Equus caballus SLC44A1 Choline transporter-like protein

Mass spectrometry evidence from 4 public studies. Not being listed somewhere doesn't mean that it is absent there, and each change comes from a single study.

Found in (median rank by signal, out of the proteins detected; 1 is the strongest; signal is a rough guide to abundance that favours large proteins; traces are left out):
* myofibroblasts; no. 660 of 3200 (1 study)
* common digital extensor tendon; no. 1500 of 3800 (1 study)
* superficial digital flexor tendon; no. 1700 of 4600 (1 study)
* deep digital flexor tendon; no. 1700 of 3900 (1 study)
* articular cartilage; no. 1500 of 3000 (1 study)
* right atrium; no. 3100 of 4800 (1 study)